# NUP98, Nuclear pore complex protein Nup98-Nup96 in Homo sapiens (entries 1 to 253 of 1015)

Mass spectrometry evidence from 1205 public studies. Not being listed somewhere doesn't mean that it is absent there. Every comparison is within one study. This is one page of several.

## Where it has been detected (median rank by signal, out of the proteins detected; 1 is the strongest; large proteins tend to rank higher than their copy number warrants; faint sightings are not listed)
  1BR3-hTERT cells; rank 220 of 7400 (1 study)
  LM2 cells; rank 240 of 7400 (1 study)
  Huh7 cells (Homo sapiens with MERS coronavirus); rank 270 of 6900 (1 study)
  HEK293 Flp-In cells; rank 300 of 8400 (1 study)
  MDA-MB-231-LM2 cells; rank 260 of 5600 (1 study)
  fibroblasts (Homo sapiens with Human betaherpesvirus 5); rank 290 of 6900 (1 study)
  cultured breast cell line; rank 300 of 6900 (1 study)
  SNU-C5 cells (Homo sapiens with Escherichia coli); rank 350 of 9100 (1 study)
  iPSC-derived midbrain progenitor cells; rank 300 of 6700 (1 study)
  cervical squamous cell carcinoma cells; rank 300 of 6300 (1 study)
  MCF7 and T47D cells; rank 330 of 7400 (1 study)
  SNU-C5 cells; rank 340 of 8000 (1 study)
  KBM-7 cells; rank 340 of 7500 (1 study)
  iPSC-derived neuronal cells; rank 340 of 7600 (1 study)
  OCI-Ly1 cells; rank 360 of 7900 (1 study)
  iPSC-derived retinal pigment epithelium; rank 370 of 7600 (1 study)
  VM-Cub-1 cells; rank 210 of 2400 (1 study)
  iPSC-derived neural cells; rank 400 of 8300 (1 study)
  giant cell tumor of bone cells; rank 370 of 7000 (1 study)
  testis; rank 330 of 5700 (1 study)
  Hep3B2.1-7 cells; rank 360 of 6600 (1 study)
  SF188 cells; rank 240 of 2800 (1 study)
  NCI-H1568 cells; rank 390 of 7200 (1 study)
  stem cell-derived cerebral organoids; rank 350 of 5600 (1 study)
  TEX cells; rank 380 of 6800 (1 study)
  HBLAK cells; rank 240 of 2400 (1 study)
  mesangial cells; rank 410 of 6800 (1 study)
  NCI-H929 cells; rank 460 of 8500 (1 study)
  ovarian clear cell carcinoma cells; rank 390 of 6100 (1 study)
  N/TERT-1 keratinocytes; rank 420 of 6900 (1 study)
  urothelial cells (Homo sapiens with BK polyomavirus); rank 440 of 7500 (1 study)
  urothelial cells; rank 440 of 7500 (1 study)
  HFFF-TERT fibroblasts (Homo sapiens with Human betaherpesvirus 5); rank 430 of 7000 (2 studies, 430 to 440)
  D283 Med cells; rank 520 of 9600 (1 study)
  cancer cell lines; rank 450 of 6900 (2 studies, 260 to 640)
  HMy2.C1R cells; rank 480 of 7700 (1 study)
  Flp-In 293 cells; rank 480 of 7700 (1 study)
  Flp-In T-REx 293 cells; rank 500 of 8300 (1 study)
  BT-20 cells; rank 500 of 8100 (1 study)
  JJN-3 cells; rank 510 of 8400 (1 study)
  fibroblasts (Homo sapiens with Murine respirovirus); rank 480 of 7300 (1 study)
  renal proximal tubular epithelial cells; rank 480 of 7500 (1 study)
  renal proximal tubular epithelial cells (Homo sapiens with BK polyomavirus); rank 490 of 7500 (1 study)
  osteosarcoma cells; rank 480 of 7100 (1 study)
  1321N1 cells; rank 610 of 11000 (1 study)
  A549-hACE2 cells (Homo sapiens with Severe acute respiratory syndrome coronavirus 2); rank 480 of 6700 (1 study)
  acute myeloid leukemia cells; rank 390 of 4300 (1 study)
  A549 cells (Homo sapiens with Human adenovirus C serotype 5); rank 440 of 5600 (1 study)
  K029A cells; rank 480 of 6600 (1 study)
  NALM-6 cells; rank 540 of 8100 (1 study)
  HFFF2 cells (Homo sapiens with Human betaherpesvirus 5); rank 500 of 6800 (1 study)
  A549-hACE2 cells; rank 500 of 6700 (1 study)
  SU.86.86 cells; rank 550 of 7900 (1 study)
  embryoid bodies; rank 530 of 7200 (1 study)
  293T cells (Homo sapiens with Severe acute respiratory syndrome coronavirus 2); rank 550 of 7600 (1 study)
  T2 cells; rank 440 of 4700 (1 study)
  OV231 cells; rank 540 of 7200 (1 study)
  A549 cells (Homo sapiens with Simian adenovirus Y25 with Severe acute respiratory syndrome coronavirus 2); rank 510 of 6400 (1 study)
  TIG-3 cells; rank 530 of 6700 (1 study)
  MEL202 R625G-DEG cells; rank 590 of 7900 (1 study)
  Hs 578T cells; rank 510 of 5600 (2 studies, 410 to 600)
  embryonic stem cells; rank 570 of 7100 (6 studies, 360 to 2100)
  SNU-423 cells; rank 550 of 6600 (1 study)
  LNCaP AI cells; rank 560 of 6700 (1 study)
  RC-K8 cells; rank 620 of 7800 (1 study)
  SUM159PT cells; rank 530 of 5600 (5 studies, 320 to 2600)
  RH36 cells; rank 480 of 4300 (1 study)
  prostate tumor orthograft (Homo sapiens with Mus musculus); rank 400 of 3000 (1 study)
  GSC456 glioblastoma stem cells; rank 610 of 7000 (1 study)
  KYSE-270 cells; rank 670 of 8300 (1 study)
  GP2d cells; rank 580 of 6200 (1 study)
  naive pluripotent stem cells; rank 490 of 4300 (1 study)
  Huh7 cells (Homo sapiens with SARS coronavirus); rank 610 of 6500 (1 study)
  U1 cells (Homo sapiens with Human immunodeficiency virus 1); rank 610 of 6400 (1 study)
  LS180 cells; rank 820 of 11000 (1 study)
  SW1710 cells; rank 400 of 2500 (1 study)
  HaCaT cells (Homo sapiens with Human alphaherpesvirus 1); rank 610 of 5800 (1 study)
  proximal tubular epithelial cells; rank 640 of 6400 (1 study)
  HFFF-TERT fibroblasts (Homo sapiens with human cytomegalovirus); rank 610 of 5800 (1 study)
  Ewing sarcoma xenograft tumors (Homo sapiens with Mus musculus); rank 600 of 5600 (1 study)
  prostate cancer cells; rank 690 of 7100 (3 studies, 420 to 1700)
  CHME3 cells; rank 510 of 3800 (1 study)
  tumor; rank 670 of 6200 (1 study)
  cultured cancer cells; rank 780 of 8300 (1 study)
  CD4+ CAR-T cells; rank 610 of 5100 (1 study)
  HSMM-C3 cells; rank 550 of 4100 (1 study)
  HMC3 cells; rank 770 of 8100 (2 studies, 760 to 780)
  astrocytes (Homo sapiens with Human immunodeficiency virus 1 with Severe acute respiratory syndrome coronavirus 2); rank 650 of 5600 (1 study)
  HCCLM3 cells; rank 670 of 5800 (1 study)
  ARPE-19 cells; rank 720 of 6600 (2 studies, 630 to 800)
  Panc 10.05 cells; rank 660 of 5500 (1 study)
  MOLT-4 cells; rank 660 of 5600 (2 studies, 450 to 870)
  SCC13 cells; rank 590 of 4400 (1 study)
  HAP1 cells; rank 750 of 7000 (12 studies, middle half 380 to 1300)
  iPSC-derived cardiac cells; rank 750 of 6800 (1 study)
  Huh7 cells (Homo sapiens with Severe acute respiratory syndrome coronavirus 2); rank 700 of 5900 (2 studies, 520 to 880)
  KM12L4a cells; rank 690 of 5600 (1 study)
  urothelial tumoroids; rank 570 of 3800 (1 study)
  placental villi (Homo sapiens with Zika virus); rank 520 of 3200 (1 study)
  HFFF2 cells; rank 760 of 6700 (1 study)
  PLB-985 cells; rank 720 of 5900 (1 study)
  OMM2.3 cells; rank 540 of 3300 (1 study)
  astrocytes (Homo sapiens with Severe acute respiratory syndrome coronavirus 2); rank 700 of 5600 (1 study)
  COR-L24 cells; rank 860 of 8500 (1 study)
  GAMG cells; rank 790 of 7000 (2 studies, 740 to 840)
  RS4;11 cells; rank 720 of 5800 (1 study)
  ML-2 cells; rank 720 of 5800 (1 study)
  synovial membrane; rank 790 of 7000 (1 study)
  Calu-3 cells; rank 820 of 7400 (2 studies, 470 to 1200)
  BT-549 cells; rank 740 of 5900 (4 studies, 530 to 930)
  OV81.2 cells; rank 820 of 7200 (1 study)
  luminal progenitor cells; rank 740 of 5800 (1 study)
  MDA-MB-435 cells; rank 450 of 2000 (1 study)
  PEO1 cells; rank 790 of 6300 (1 study)
  hematopoietic stem cells; rank 580 of 3500 (1 study)
  kidney tubular epithelial cells; rank 960 of 9200 (1 study)
  UT-7 cells; rank 760 of 5900 (1 study)
  osteoblasts; rank 850 of 7100 (1 study)
  MM6 cells; rank 780 of 5900 (1 study)
  SKM-1 cells; rank 780 of 6000 (1 study)
  ME-1 cells; rank 770 of 5800 (1 study)
  KG-1 cells; rank 790 of 6000 (1 study)
  liver sinusoidal endothelial cells; rank 840 of 6800 (1 study)
  OCI-AML2 cells; rank 800 of 6100 (1 study)
  Caco-2 cells (Homo sapiens with Severe acute respiratory syndrome coronavirus 2); rank 730 of 5100 (4 studies, 420 to 1200)
  C-28/I2 cells; rank 640 of 3800 (1 study)
  SIG-M5 cells; rank 780 of 5800 (1 study)
  lentoid bodies; rank 960 of 8700 (1 study)
  placental villi; rank 590 of 3200 (1 study)
  MDA-MB-468 cells; rank 770 of 5600 (5 studies, 420 to 1500)
  head and neck squamous cell carcinoma tumor; rank 1000 of 9200 (1 study)
  Calu-3 cells (Homo sapiens with Severe acute respiratory syndrome coronavirus 2); rank 900 of 7400 (4 studies, 440 to 1800)
  OCI-AML5 cells; rank 810 of 5900 (1 study)
  gastric cancer cell lines; rank 920 of 7500 (1 study)
  SET-2 cells; rank 820 of 5900 (1 study)
  SK-N-BE(2) cells (Homo sapiens with Human alphaherpesvirus 3); rank 790 of 5600 (1 study)
  DKFZ-BT66 cells; rank 810 of 5700 (1 study)
  SaOS-2 cells; rank 890 of 7000 (1 study)
  THP-1 cells (Homo sapiens with Semliki Forest virus); rank 760 of 4900 (1 study)
  A375R cells; rank 810 of 5600 (1 study)
  hTERT RPE-1 cells; rank 910 of 7100 (3 studies, 750 to 1700)
  SD-1 cells; rank 820 of 5700 (1 study)
  U-87 MG cells; rank 930 of 7400 (3 studies, 250 to 1500)
  fibroblasts (Homo sapiens with human cytomegalovirus); rank 880 of 6600 (1 study)
  TT cells; rank 980 of 8100 (1 study)
  SW1990 cells; rank 920 of 7000 (1 study)
  PL-21 cells; rank 830 of 5700 (1 study)
  THP-1 macrophages (Homo sapiens with Vaccinia virus); rank 930 of 7200 (1 study)
  induced pluripotent stem cells; rank 940 of 7200 (19 studies, middle half 710 to 1100)
  HFFF-TERT fibroblasts (Homo sapiens with Vaccinia virus); rank 920 of 6900 (2 studies, 600 to 1200)
  IMR-32 cells; rank 620 of 3200 (1 study)
  HFFF-TERT fibroblasts; rank 920 of 6900 (2 studies, 610 to 1200)
  SK-MEL-28 cells; rank 930 of 7000 (2 studies, 890 to 960)
  HLE-B3 cells; rank 760 of 4600 (1 study)
  SW620 cells; rank 900 of 6500 (5 studies, 330 to 1200)
  peripheral blood mononuclear cells; rank 870 of 6100 (4 studies, 340 to 3000)
  endothelial cells; rank 740 of 4300 (1 study)
  imBMEP-A cells; rank 670 of 3500 (1 study)
  iPSC-derived dopaminergic neurons; rank 1100 of 8800 (1 study)
  HT-1080 cells; rank 810 of 5000 (5 studies, 490 to 3400)
  CD34+ hematopoietic stem/progenitor cells; rank 950 of 7000 (1 study)
  tumor pericytes; rank 860 of 5600 (1 study)
  Mono-Mac-6 cells; rank 890 of 6000 (1 study)
  DKFZ-BT40 cells; rank 870 of 5600 (1 study)
  293T cells; rank 850 of 5400 (2 studies, 540 to 1200)
  Kasumi-1 cells; rank 820 of 5000 (2 studies, 750 to 890)
  B cells; rank 810 of 4900 (2 studies, 720 to 890)
  pancreatic neuroendocrine neoplasm; rank 970 of 7000 (1 study)
  LM3 cells; rank 850 of 5300 (1 study)
  differentiated neural progenitor cells; rank 900 of 5900 (1 study)
  T24 cells; rank 780 of 4400 (4 studies, 320 to 1900)
  HEL92.1.7 cells; rank 900 of 5800 (1 study)
  SW480 and SW620 cells; rank 710 of 3700 (1 study)
  Ewing sarcoma cells; rank 1000 of 7300 (1 study)
  BJ-5ta cells; rank 950 of 6400 (1 study)
  KG-1a cells; rank 910 of 6000 (1 study)
  oral squamous cell carcinoma; rank 800 of 4600 (1 study)
  WM239A cells; rank 1000 of 7200 (1 study)
  CD4+CCR6+ T cells; rank 850 of 5000 (1 study)
  Merkel cell carcinoma xenograft tumor (Homo sapiens with Mus musculus); rank 1200 of 11000 (1 study)
  valve interstitial cells; rank 1100 of 7600 (1 study)
  RD cells; rank 1100 of 7700 (2 studies, 680 to 1500)
  BE(2)-C cells; rank 900 of 5400 (2 studies, 310 to 1500)
  U937 cells; rank 930 of 5800 (5 studies, 640 to 1900)
  MIA PaCa-2 cells; rank 880 of 5200 (11 studies, middle half 590 to 1300)
  JeKo-1 cells; rank 900 of 5500 (1 study)
  stratum corneum; rank 720 of 3500 (1 study)
  low-grade serous ovarian cancer cells; rank 710 of 3400 (1 study)
  LS1034 cells; rank 1100 of 7900 (1 study)
  iPSC-derived myoblasts; rank 930 of 5700 (1 study)
  pleura; rank 910 of 5500 (1 study)
  small airway; rank 630 of 2600 (1 study)
  pancreatic duct-like organoids; rank 880 of 5200 (2 studies, 600 to 1200)
  K562 cells; rank 950 of 5900 (24 studies, middle half 680 to 1400)
  Huh7 cells; rank 1000 of 6900 (13 studies, middle half 850 to 1400)
  A549-ACE2 cells (Homo sapiens with Severe acute respiratory syndrome coronavirus 2); rank 930 of 5700 (3 studies, 480 to 1600)
  astrocytes; rank 790 of 4000 (3 studies, 700 to 2200)
  AML blasts; rank 950 of 5800 (2 studies, 810 to 1100)
  iPSC-derived cardioids; rank 850 of 4600 (1 study)
  hESC-derived organoids; rank 1100 of 7200 (1 study)
  pericytes; rank 1000 of 6500 (1 study)
  OECM-1 cells; rank 1000 of 6700 (1 study)
  SiHa cells (Homo sapiens with Human papillomavirus type 16); rank 790 of 3900 (1 study)
  A549-ACE2 cells; rank 960 of 5700 (3 studies, 530 to 1700)
  pericytes (Homo sapiens with Severe acute respiratory syndrome coronavirus 2); rank 1000 of 6500 (1 study)
  SKOV3-IP1 cells; rank 1000 of 6300 (1 study)
  KMS-34 cells; rank 880 of 4700 (1 study)
  EOL-1 cells; rank 980 of 5900 (1 study)
  skin tumor; rank 1000 of 6500 (1 study)
  SH-SY5Y cells; rank 1100 of 7500 (13 studies, middle half 810 to 1600)
  pericytes (Homo sapiens with Human immunodeficiency virus 1 with Severe acute respiratory syndrome coronavirus 2); rank 1000 of 6500 (1 study)
  Patu-T cells; rank 680 of 2800 (1 study)
  fibroblasts; rank 980 of 5700 (6 studies, 490 to 2800)
  ERα-CALUX cells; rank 900 of 4700 (1 study)
  retinal pigment epithelium; rank 1100 of 7100 (1 study)
  brain microvascular endothelial cells; rank 920 of 4900 (5 studies, 840 to 1500)
  urothelial tumor cells; rank 810 of 3700 (1 study)
  HPNE cells; rank 940 of 4900 (1 study)
  A-498 cells; rank 970 of 5300 (2 studies, 590 to 1400)
  NB1 cells; rank 1200 of 8300 (2 studies, 400 to 2000)
  Mast97 cells; rank 1200 of 8700 (1 study)
  OVCAR-8 cells; rank 1100 of 6300 (2 studies, 510 to 1600)
  peripheral blood leukemia cells; rank 1000 of 5600 (3 studies, 880 to 1000)
  RKO cells; rank 1000 of 5600 (8 studies, middle half 880 to 1400)
  memory T cells; rank 1000 of 5500 (1 study)
  T-ALL cells; rank 930 of 4800 (2 studies, 780 to 1100)
  SW480 cells; rank 1100 of 6700 (8 studies, middle half 690 to 1200)
  SK-BR-3 cells; rank 1000 of 5600 (3 studies, 380 to 2000)
  H4 cells; rank 980 of 5100 (1 study)
  neural stem cells; rank 1200 of 8400 (2 studies, 970 to 1500)
  iPS cells; rank 790 of 3400 (5 studies, 550 to 1300)
  BT-474 cells; rank 1000 of 5800 (4 studies, 500 to 1700)
  A549 cells (Homo sapiens with Influenza A virus); rank 1200 of 7100 (4 studies, 660 to 1300)
  dermal microvascular endothelial cells; rank 1100 of 6700 (2 studies, 450 to 1800)
  VL-17A cells; rank 1100 of 6100 (1 study)
  LNCaP cells; rank 980 of 5000 (8 studies, middle half 920 to 1700)
  bladder cancer cell lines; rank 970 of 4900 (1 study)
  peripheral blood AML blasts; rank 1000 of 5500 (1 study)
  pluripotent stem cells; rank 1000 of 5600 (1 study)
  Caco-2 cells; rank 1000 of 5200 (5 studies, 580 to 1600)
  mesenchymal stem cells; rank 1200 of 6900 (2 studies, 950 to 1400)
  low-grade serous ovarian carcinoma cell lines; rank 1000 of 5500 (1 study)
  SW1463 cells; rank 1300 of 8600 (1 study)
  EA.hy926 cells; rank 1300 of 7900 (2 studies, 1000 to 1500)
  HCT116 cells; rank 1000 of 5100 (34 studies, middle half 910 to 1200)
  cancer-associated fibroblasts; rank 1200 of 6700 (2 studies, 420 to 1900)
  H1792 cells; rank 770 of 2900 (1 study)
  MAST109 cells; rank 1300 of 8700 (1 study)
  midbrain organoids; rank 1100 of 6300 (1 study)
  A375 cells; rank 1100 of 6000 (13 studies, middle half 850 to 1600)
  T-REx-293 cells; rank 1200 of 7100 (2 studies, 1000 to 1400)
  lymphoma cell lines; rank 1400 of 9100 (1 study)
  LP-1 cells; rank 1300 of 8100 (1 study)